PF3D7_0934300 – ATP synthase-associated protein, putative in Plasmodium falciparum [Q8I2H5]

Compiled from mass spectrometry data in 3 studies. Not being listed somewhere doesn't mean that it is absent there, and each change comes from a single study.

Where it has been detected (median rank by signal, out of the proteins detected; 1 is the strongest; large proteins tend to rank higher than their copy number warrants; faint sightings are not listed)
* stage V gametocytes [no. 480 of 2300 (1 study)]
* gametocytes [no. 1100 of 4300 (1 study)]
* cultured cells [no. 1900 of 4100 (1 study)]
* asexual blood stage (Plasmodium falciparum with Homo sapiens) [no. 3600 of 5900 (1 study)]

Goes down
* GD1 knockout vs wild type, day 5, in Plasmodium falciparum gametocytes in cultured human red blood cells: 2× (n=5)